## Gallus gallus TIMM17B (Translocase of inner mitochondrial membrane 17 homolog B (yeast))

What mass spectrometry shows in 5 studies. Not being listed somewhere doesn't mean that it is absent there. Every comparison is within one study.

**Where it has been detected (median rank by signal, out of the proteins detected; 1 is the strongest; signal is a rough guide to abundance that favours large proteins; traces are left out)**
* midbrain — rank 1400 of 5800 (1 study)
* DT40 cells — rank 2100 of 4100 (1 study)
* liver — rank 3400 of 5300 (1 study)
* brain — rank 4400 of 6300 (1 study)

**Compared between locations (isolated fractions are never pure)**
* Gallus gallus embryo cells; migrasomes (trypsin) vs cell body: 2.3-fold higher (n=2)